## Sus scrofa Ig-like domain-containing protein (A0A286ZV66)

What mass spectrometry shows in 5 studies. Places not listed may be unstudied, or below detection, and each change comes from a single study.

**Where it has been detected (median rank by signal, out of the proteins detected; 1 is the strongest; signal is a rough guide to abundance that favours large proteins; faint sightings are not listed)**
  fermented sausage (Sus scrofa with Lactococcus lactis)  rank 98 of 1900 (1 study)
  heart left ventricle  rank 280 of 3500 (1 study)
  heart  rank 360 of 2400 (1 study)
  skeletal muscle  rank 490 of 780 (1 study)

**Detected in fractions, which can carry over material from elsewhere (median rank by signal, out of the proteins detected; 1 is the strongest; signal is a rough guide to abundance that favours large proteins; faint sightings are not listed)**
  heart, extracellular matrix  rank 29 of 530 (1 study)